trm1 (tRNA (guanine(26)-N(2))-dimethyltransferase), Schizosaccharomyces pombe [Q9P804]

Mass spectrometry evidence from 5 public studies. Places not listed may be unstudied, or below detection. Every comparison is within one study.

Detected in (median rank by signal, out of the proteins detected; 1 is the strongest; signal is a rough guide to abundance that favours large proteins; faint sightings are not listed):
cultured cells | rank 1200 of 2400 (4 studies, 770 to 1600)

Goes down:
phosphate-free medium for 8 h vs before starvation — Schizosaccharomyces pombe whole-cell lysates — 1.5x
phosphate-free medium for 12 h vs before starvation — Schizosaccharomyces pombe whole-cell lysates — 1.7x
phosphate-free medium for 24 h vs before starvation — Schizosaccharomyces pombe whole-cell lysates — 1.9x